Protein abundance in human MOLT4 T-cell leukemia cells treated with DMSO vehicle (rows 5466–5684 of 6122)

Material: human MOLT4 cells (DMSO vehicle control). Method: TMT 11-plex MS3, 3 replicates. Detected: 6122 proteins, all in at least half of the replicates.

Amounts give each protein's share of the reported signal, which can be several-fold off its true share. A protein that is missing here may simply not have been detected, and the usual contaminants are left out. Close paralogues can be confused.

5466. E3 ubiquitin ligase RNF121 (RNF121/RNF175) [Q9H920]; 2 ppm
5467. Protein Niban 2 (NIBAN2) [Q96TA1]; 2 ppm
5468. Sideroflexin-2 (SFXN2) [Q96NB2]; 2 ppm
5469. Zinc finger protein 580 (ZNF580) [Q9UK33]; 2 ppm
5470. Histone-lysine N-methyltransferase SETD7 (SETD7) [Q8WTS6]; 2 ppm
5471. Neuronal calcium sensor 1 (NCS1) [P62166]; 1.9 ppm
5472. ETS domain-containing protein Elk-1 (ELK1) [P19419]; 1.9 ppm
5473. Vacuolar protein sorting-associated protein 8 homolog (VPS8) [Q8N3P4]; 1.9 ppm
5474. Translation factor GUF1, mitochondrial (GUF1) [Q8N442]; 1.9 ppm
5475. Protein arginine N-methyltransferase 9 (PRMT9) [Q6P2P2]; 1.9 ppm
5476. NAD(P)H oxidoreductase RTN4IP1, mitochondrial (RTN4IP1) [Q8WWV3]; 1.9 ppm
5477. Limbin (EVC2) [Q86UK5]; 1.9 ppm
5478. Long-chain fatty acid transport protein 2 (SLC27A2) [O14975]; 1.9 ppm
5479. Protein-glucosylgalactosylhydroxylysine glucosidase (PGGHG) [Q32M88]; 1.9 ppm
5480. Acyl-CoA-binding domain-containing protein 5 (ACBD5) [Q5T8D3]; 1.9 ppm
5481. Angiomotin-like protein 1 (AMOTL1) [Q8IY63]; 1.9 ppm
5482. Zinc finger protein 24 (ZNF24) [P17028]; 1.9 ppm
5483. Neuroepithelial cell-transforming gene 1 protein (NET1) [Q7Z628]; 1.9 ppm
5484. DNA repair protein RAD51 homolog 1 (RAD51) [Q06609]; 1.9 ppm
5485. Protein phosphatase 1D (PPM1D) [O15297]; 1.9 ppm
5486. Zinc finger protein 106 (ZNF106) [Q9H2Y7]; 1.9 ppm
5487. ADP-ribosylation factor-like protein 5A (ARL5A) [Q9Y689]; 1.9 ppm
5488. BCL2/adenovirus E1B 19 kDa protein-interacting protein 2 (BNIP2) [Q12982]; 1.9 ppm
5489. Mitochondrial fission regulator 2 (MTFR2) [Q6P444]; 1.9 ppm
5490. STE20-related kinase adapter protein alpha (STRADA) [Q7RTN6]; 1.9 ppm
5491. UAP56-interacting factor (FYTTD1) [Q96QD9]; 1.9 ppm
5492. Serine/threonine-protein phosphatase 2A catalytic subunit beta isoform (PPP2CB) [P62714]; 1.9 ppm
5493. WD repeat-containing protein 19 (WDR19) [Q8NEZ3]; 1.8 ppm
5494. Interferon-related developmental regulator 2 (IFRD2) [Q12894]; 1.8 ppm
5495. Diacylglycerol kinase epsilon (DGKE) [P52429]; 1.8 ppm
5496. Protein KHNYN (KHNYN) [O15037]; 1.8 ppm
5497. Solute carrier family 26 member 6 (SLC26A6) [Q9BXS9]; 1.8 ppm
5498. Rho GTPase-activating protein 9 (ARHGAP9) [Q9BRR9]; 1.8 ppm
5499. Secretion-regulating guanine nucleotide exchange factor (SERGEF) [Q9UGK8]; 1.8 ppm
5500. [F-actin]-monooxygenase MICAL3 (MICAL3) [Q7RTP6]; 1.8 ppm
5501. Dipeptidyl peptidase 8 (DPP8) [Q6V1X1]; 1.8 ppm
5502. E3 ubiquitin-protein ligase MIB1 (MIB1) [Q86YT6]; 1.8 ppm
5503. POC1 centriolar protein homolog A (POC1A) [Q8NBT0]; 1.8 ppm
5504. DNA replication ATP-dependent helicase/nuclease DNA2 (DNA2) [P51530]; 1.8 ppm
5505. Reduced folate transporter (SLC19A1) [P41440]; 1.8 ppm
5506. Transcription termination factor 3, mitochondrial (MTERF3) [Q96E29]; 1.8 ppm
5507. Glucose-fructose oxidoreductase domain-containing protein 2 (GFOD2) [Q3B7J2]; 1.8 ppm
5508. SEC14-like protein 1 (SEC14L1) [Q92503]; 1.8 ppm
5509. Uncharacterized protein KIAA0930 (KIAA0930) [Q6ICG6]; 1.8 ppm
5510. Mitochondrial fission process protein 1 (MTFP1) [Q9UDX5]; 1.8 ppm
5511. Ubiquitin carboxyl-terminal hydrolase 22 (USP22) [Q9UPT9]; 1.8 ppm
5512. Oxysterol-binding protein-related protein 2 (OSBPL2) [Q9H1P3]; 1.8 ppm
5513. Calmin (CLMN) [Q96JQ2]; 1.8 ppm
5514. Hyccin (HYCC1) [Q9BYI3]; 1.8 ppm
5515. Ubiquinone biosynthesis monooxygenase COQ6, mitochondrial (COQ6) [Q9Y2Z9]; 1.8 ppm
5516. Transcription factor E2F6 (E2F6) [O75461]; 1.8 ppm
5517. Pleckstrin homology domain-containing family A member 1 (PLEKHA1) [Q9HB21]; 1.8 ppm
5518. WD repeat domain phosphoinositide-interacting protein 3 (WDR45B) [Q5MNZ6]; 1.8 ppm
5519. Tudor domain-containing protein 7 (TDRD7) [Q8NHU6]; 1.8 ppm
5520. GPI ethanolamine phosphate transferase 3, catalytic subunit (PIGO) [Q8TEQ8]; 1.8 ppm
5521. E3 ubiquitin-protein ligase TRIM41 (TRIM41) [Q8WV44]; 1.7 ppm
5522. Cyclin-dependent kinase 4 inhibitor D (CDKN2D) [P55273]; 1.7 ppm
5523. Alpha-1,3-mannosyl-glycoprotein 4-beta-N-acetylglucosaminyltransferase A (MGAT4A) [Q9UM21]; 1.7 ppm
5524. Inositol 1,4,5-trisphosphate-gated calcium channel ITPR1 (ITPR1) [Q14643]; 1.7 ppm
5525. Swi5-dependent recombination DNA repair protein 1 homolog (SFR1) [Q86XK3]; 1.7 ppm
5526. DNA repair and recombination protein RAD54-like (RAD54L) [Q92698]; 1.7 ppm
5527. 1-phosphatidylinositol 4,5-bisphosphate phosphodiesterase beta-2 (PLCB2) [Q00722]; 1.7 ppm
5528. Autophagy-related protein 13 (ATG13) [O75143]; 1.7 ppm
5529. Alpha-1,2-mannosyltransferase ALG9 (ALG9) [Q9H6U8]; 1.7 ppm
5530. Lysophospholipase D GDPD1 (GDPD1) [Q8N9F7]; 1.7 ppm
5531. Transmembrane protein 106B (TMEM106B) [Q9NUM4]; 1.7 ppm
5532. Ras-related protein Rab-7L1 (RAB29) [O14966]; 1.7 ppm
5533. Rho family-interacting cell polarization regulator 1 (RIPOR1) [Q6ZS17]; 1.7 ppm
5534. Vezatin (VEZT) [Q9HBM0]; 1.7 ppm
5535. Outer dynein arm-docking complex subunit 1 (ODAD1) [Q96M63]; 1.7 ppm
5536. Protein FAM210A (FAM210A) [Q96ND0]; 1.7 ppm
5537. Small RNA 2'-O-methyltransferase (HENMT1) [Q5T8I9]; 1.7 ppm
5538. Nesprin-3 (SYNE3) [Q6ZMZ3]; 1.7 ppm
5539. Cytospin-A (SPECC1L) [Q69YQ0]; 1.7 ppm
5540. Transcriptional-regulating factor 1 (TRERF1) [Q96PN7]; 1.7 ppm
5541. Tubby-related protein 3 (TULP3) [O75386]; 1.7 ppm
5542. Ribosomal protein S6 kinase alpha-4 (RPS6KA4) [O75676]; 1.7 ppm
5543. Ubiquinol-cytochrome c reductase complex assembly factor 4 (UQCC4) [Q4G0I0]; 1.7 ppm
5544. Autophagy-related protein 16-1 (ATG16L1) [Q676U5]; 1.7 ppm
5545. Coiled-coil domain-containing protein 82 (CCDC82) [Q8N4S0]; 1.7 ppm
5546. Slit homolog 1 protein (SLIT1) [O75093]; 1.7 ppm
5547. Ras association domain-containing protein 7 (RASSF7) [Q02833]; 1.7 ppm
5548. Dehydrogenase/reductase SDR family member 13 (DHRS13) [Q6UX07]; 1.7 ppm
5549. Pseudouridine-5'-phosphatase (PUDP) [Q08623]; 1.7 ppm
5550. G-protein-signaling modulator 3 (GPSM3) [Q9Y4H4]; 1.7 ppm
5551. IQ motif and SEC7 domain-containing protein 1 (IQSEC1) [Q6DN90]; 1.6 ppm
5552. Bridging integrator 3 (BIN3) [Q9NQY0]; 1.6 ppm
5553. Protein O-linked-mannose beta-1,4-N-acetylglucosaminyltransferase 2 (POMGNT2) [Q8NAT1]; 1.6 ppm
5554. Hemogen (HEMGN) [Q9BXL5]; 1.6 ppm
5555. Mitochondrial import inner membrane translocase subunit Tim17-B (TIMM17B) [O60830]; 1.6 ppm
5556. Peroxynitrite isomerase THAP4 (THAP4) [Q8WY91]; 1.6 ppm
5557. Protein SLX4IP (SLX4IP) [Q5VYV7]; 1.6 ppm
5558. Tripartite motif-containing protein 14 (TRIM14) [Q14142]; 1.6 ppm
5559. Neurogenic locus notch homolog protein 3 (NOTCH3) [Q9UM47]; 1.6 ppm
5560. Cip1-interacting zinc finger protein (CIZ1) [Q9ULV3]; 1.6 ppm
5561. Endonuclease 8-like 2 (NEIL2) [Q969S2]; 1.6 ppm
5562. TAF5-like RNA polymerase II p300/CBP-associated factor-associated factor 65 kDa subunit 5L (TAF5L) [O75529]; 1.6 ppm
5563. Single-strand DNA endonuclease ASTE1 (ASTE1) [Q2TB18]; 1.6 ppm
5564. Peroxisomal leader peptide-processing protease (TYSND1) [Q2T9J0]; 1.6 ppm
5565. SKA complex subunit 1 (SKA1) [Q96BD8]; 1.5 ppm
5566. Neutral cholesterol ester hydrolase 1 (NCEH1) [Q6PIU2]; 1.5 ppm
5567. Alpha-1,3-mannosyl-glycoprotein 2-beta-N-acetylglucosaminyltransferase (MGAT1) [P26572]; 1.5 ppm
5568. Spermatogenesis-associated serine-rich protein 2 (SPATS2) [Q86XZ4]; 1.5 ppm
5569. Ran-binding protein 6 (RANBP6) [O60518]; 1.5 ppm
5570. Chitinase-3-like protein 2 (CHI3L2) [Q15782]; 1.5 ppm
5571. Zinc finger and BTB domain-containing protein 7A (ZBTB7A) [O95365]; 1.5 ppm
5572. Coiled-coil domain-containing protein 174 (CCDC174) [Q6PII3]; 1.5 ppm
5573. Tastin (TROAP) [Q12815]; 1.5 ppm
5574. Protein FAM193A (FAM193A) [P78312]; 1.5 ppm
5575. Protein Jade-3 (JADE3) [Q92613]; 1.5 ppm
5576. NPC intracellular cholesterol transporter 1 (NPC1) [O15118]; 1.5 ppm
5577. Enhancer of filamentation 1 (NEDD9/BCAR1) [Q14511]; 1.5 ppm
5578. Protein kinase C delta type (PRKCD) [Q05655]; 1.5 ppm
5579. Secretory carrier-associated membrane protein 4 (SCAMP4) [Q969E2]; 1.5 ppm
5580. Cytoplasmic protein NCK2 (NCK2) [O43639]; 1.5 ppm
5581. Peroxisomal membrane protein PEX16 (PEX16) [Q9Y5Y5]; 1.5 ppm
5582. Zinc finger protein 592 (ZNF592) [Q92610]; 1.5 ppm
5583. Mitochondrial intermembrane space import and assembly protein 40 (CHCHD4) [Q8N4Q1]; 1.5 ppm
5584. Constitutive coactivator of PPAR-gamma-like protein 2 (FAM120C) [Q9NX05]; 1.5 ppm
5585. Microtubule-associated serine/threonine-protein kinase 2 (MAST2) [Q6P0Q8]; 1.5 ppm
5586. Phosphatidylinositol 4,5-bisphosphate 3-kinase catalytic subunit delta isoform (PIK3CD) [O00329]; 1.5 ppm
5587. Guanylate cyclase soluble subunit beta-1 (GUCY1B1) [Q02153]; 1.5 ppm
5588. Transcription elongation factor A protein-like 3 (TCEAL3/TCEAL5) [Q969E4]; 1.5 ppm
5589. GATOR1 complex protein DEPDC5 (DEPDC5) [O75140]; 1.5 ppm
5590. Transcription factor E4F1 (E4F1) [Q66K89]; 1.5 ppm
5591. AF4/FMR2 family member 1 (AFF1) [P51825]; 1.4 ppm
5592. F-box only protein 44 (FBXO44) [Q9H4M3]; 1.4 ppm
5593. Junction-mediating and -regulatory protein (JMY) [Q8N9B5]; 1.4 ppm
5594. Nuclear receptor coactivator 1 (NCOA1) [Q15788]; 1.4 ppm
5595. Zinc finger protein 668 (ZNF668) [Q96K58]; 1.4 ppm
5596. Protein YIPF6 (YIPF6) [Q96EC8]; 1.4 ppm
5597. Twinkle mtDNA helicase (TWNK) [Q96RR1]; 1.4 ppm
5598. RNA polymerase I-specific transcription initiation factor RRN3 (RRN3) [Q9NYV6]; 1.4 ppm
5599. Protein disulfide-isomerase A5 (PDIA5) [Q14554]; 1.4 ppm
5600. 5'-3' exonuclease PLD3 (PLD3) [Q8IV08]; 1.4 ppm
5601. Ribosomal protein S6 kinase beta-2 (RPS6KB2) [Q9UBS0]; 1.4 ppm
5602. Angiomotin (AMOT) [Q4VCS5]; 1.4 ppm
5603. Kelch repeat and BTB domain-containing protein 2 (KBTBD2) [Q8IY47]; 1.4 ppm
5604. Transcription factor Dp-2 (TFDP2) [Q14188]; 1.4 ppm
5605. Trafficking protein particle complex subunit 2 (TRAPPC2/TRAPPC2B) [P0DI81]; 1.4 ppm
5606. Tripartite motif-containing protein 59 (TRIM59) [Q8IWR1]; 1.4 ppm
5607. Cystathionine gamma-lyase (CTH) [P32929]; 1.4 ppm
5608. Receptor expression-enhancing protein 3 (REEP3) [Q6NUK4]; 1.4 ppm
5609. Dual specificity mitogen-activated protein kinase kinase 7 (MAP2K7) [O14733]; 1.4 ppm
5610. Codanin-1 (CDAN1) [Q8IWY9]; 1.4 ppm
5611. Presenilin-1 (PSEN1/PSEN2) [P49768]; 1.4 ppm
5612. Zinc finger protein 714 (ZNF714) [Q96N38]; 1.4 ppm
5613. Acyl-CoA:lysophosphatidylglycerol acyltransferase 1 (LPGAT1) [Q92604]; 1.4 ppm
5614. Mitochondrial translation release factor in rescue (MTRFR) [Q9H3J6]; 1.4 ppm
5615. Sialidase-3 (NEU3) [Q9UQ49]; 1.4 ppm
5616. CD63 antigen (CD63) [P08962]; 1.4 ppm
5617. Endonuclease domain-containing 1 protein (ENDOD1) [O94919]; 1.4 ppm
5618. Protein-L-histidine N-pros-methyltransferase (METTL9) [Q9H1A3]; 1.4 ppm
5619. Nuclear factor of activated T-cells, cytoplasmic 3 (NFATC3) [Q12968]; 1.4 ppm
5620. Hamartin (TSC1) [Q92574]; 1.4 ppm
5621. Uncharacterized protein C15orf39 (C15orf39) [Q6ZRI6]; 1.4 ppm
5622. tRNA-specific adenosine deaminase 1 (ADAT1) [Q9BUB4]; 1.3 ppm
5623. Transmembrane and immunoglobulin domain-containing protein 2 (TMIGD2) [Q96BF3]; 1.3 ppm
5624. tRNA-uridine aminocarboxypropyltransferase 2 (DTWD2) [Q8NBA8]; 1.3 ppm
5625. Zinc finger protein 746 (ZNF746) [Q6NUN9]; 1.3 ppm
5626. E3 ubiquitin-protein ligase XIAP (XIAP) [P98170]; 1.3 ppm
5627. Inositol-trisphosphate 3-kinase B (ITPKB) [P27987]; 1.3 ppm
5628. Probable ATP-dependent RNA helicase DDX60-like (DDX60L) [Q5H9U9]; 1.3 ppm
5629. DDB1- and CUL4-associated factor 11 (DCAF11) [Q8TEB1]; 1.3 ppm
5630. Probable E3 ubiquitin-protein ligase HERC3 (HERC3) [Q15034]; 1.3 ppm
5631. Ataxin-7-like protein 2 (ATXN7L2) [Q5T6C5]; 1.3 ppm
5632. Phosphatidylcholine transfer protein (PCTP) [Q9UKL6]; 1.3 ppm
5633. Intraflagellar transport protein 52 homolog (IFT52) [Q9Y366]; 1.3 ppm
5634. Interferon-stimulated gene 20 kDa protein (ISG20) [Q96AZ6]; 1.3 ppm
5635. Tubulin epsilon chain (TUBE1) [Q9UJT0]; 1.3 ppm
5636. Cyclin-H (CCNH) [P51946]; 1.3 ppm
5637. CST complex subunit STN1 (STN1) [Q9H668]; 1.3 ppm
5638. Atrophin-1 (ATN1) [P54259]; 1.3 ppm
5639. Centrosomal protein of 63 kDa (CEP63) [Q96MT8]; 1.3 ppm
5640. Galactosylgalactosylxylosylprotein 3-beta-glucuronosyltransferase 3 (B3GAT3) [O94766]; 1.3 ppm
5641. Poly(A) RNA polymerase GLD2 (TENT2) [Q6PIY7]; 1.3 ppm
5642. Kidney mitochondrial carrier protein 1 (SLC25A30/SLC25A14) [Q5SVS4]; 1.3 ppm
5643. DNA-(apurinic or apyrimidinic site) endonuclease 2 (APEX2) [Q9UBZ4]; 1.3 ppm
5644. Putative monooxygenase p33MONOX (KIAA1191) [Q96A73]; 1.3 ppm
5645. Zinc finger and SCAN domain-containing protein 25 (ZSCAN25) [Q6NSZ9]; 1.3 ppm
5646. Phosphatidylinositol-3,5-bisphosphate 3-phosphatase MTMR2 (MTMR2) [Q13614]; 1.3 ppm
5647. Mediator of RNA polymerase II transcription subunit 13 (MED13) [Q9UHV7]; 1.3 ppm
5648. Consortin (CNST) [Q6PJW8]; 1.3 ppm
5649. Sharpin (SHARPIN) [Q9H0F6]; 1.3 ppm
5650. Bcl-2 homologous antagonist/killer (BAK1) [Q16611]; 1.3 ppm
5651. Membrane-bound glycerophospholipid O-acyltransferase 1 (MBOAT1) [Q6ZNC8]; 1.3 ppm
5652. Coiled-coil domain-containing protein 85C (CCDC85C) [A6NKD9]; 1.3 ppm
5653. Vascular endothelial growth factor receptor 1 (FLT1) [P17948]; 1.3 ppm
5654. GTPase IMAP family member 4 (GIMAP4) [Q9NUV9]; 1.3 ppm
5655. PR domain zinc finger protein 2 (PRDM2) [Q13029]; 1.3 ppm
5656. Ankyrin repeat and SOCS box protein 9 (ASB9) [Q96DX5]; 1.3 ppm
5657. Ornithine decarboxylase (ODC1) [P11926]; 1.3 ppm
5658. Malonyl-CoA decarboxylase, mitochondrial (MLYCD) [O95822]; 1.3 ppm
5659. GPN-loop GTPase 3 (GPN3) [Q9UHW5]; 1.3 ppm
5660. Signaling threshold-regulating transmembrane adapter 1 (SIT1) [Q9Y3P8]; 1.2 ppm
5661. Cytohesin-1 (CYTH1) [Q15438]; 1.2 ppm
5662. Zinc finger protein 93 (ZNF93) [P35789]; 1.2 ppm
5663. Autophagy-related protein 2 homolog B (ATG2B) [Q96BY7]; 1.2 ppm
5664. Upstream-binding protein 1 (UBP1) [Q9NZI7]; 1.2 ppm
5665. Patatin-like phospholipase domain-containing protein 6 (PNPLA6) [Q8IY17]; 1.2 ppm
5666. Zinc finger protein 1 homolog (ZFP1) [Q6P2D0]; 1.2 ppm
5667. Nuclear factor 1 C-type (NFIC) [P08651]; 1.2 ppm
5668. Lysine-specific demethylase 4C (KDM4C) [Q9H3R0]; 1.2 ppm
5669. Zinc finger FYVE domain-containing protein 16 (ZFYVE16) [Q7Z3T8]; 1.2 ppm
5670. Melanotransferrin (MELTF) [P08582]; 1.2 ppm
5671. Probable fibrosin-1 (FBRS) [Q9HAH7]; 1.2 ppm
5672. Coiled-coil domain-containing protein R3HCC1L (R3HCC1L) [Q7Z5L2]; 1.2 ppm
5673. Cytosolic iron-sulfur assembly component 3 (CIAO3) [Q9H6Q4]; 1.2 ppm
5674. Fermitin family homolog 2 (FERMT2) [Q96AC1]; 1.2 ppm
5675. Vam6/Vps39-like protein (VPS39) [Q96JC1]; 1.2 ppm
5676. Protein CBFA2T3 (CBFA2T3) [O75081]; 1.2 ppm
5677. Argininosuccinate lyase (ASL) [P04424]; 1.2 ppm
5678. NF-kappa-B inhibitor epsilon (NFKBIE) [O00221]; 1.2 ppm
5679. TLE family member 5 (TLE5) [Q08117]; 1.2 ppm
5680. Dual specificity protein kinase CLK2 (CLK2) [P49760]; 1.2 ppm
5681. F-box only protein 38 (FBXO38) [Q6PIJ6]; 1.2 ppm
5682. Zinc fingers and homeoboxes protein 2 (ZHX2) [Q9Y6X8]; 1.2 ppm
5683. Alpha-tubulin N-acetyltransferase 1 (ATAT1) [Q5SQI0]; 1.2 ppm
5684. Sulfhydryl oxidase 2 (QSOX2) [Q6ZRP7]; 1.2 ppm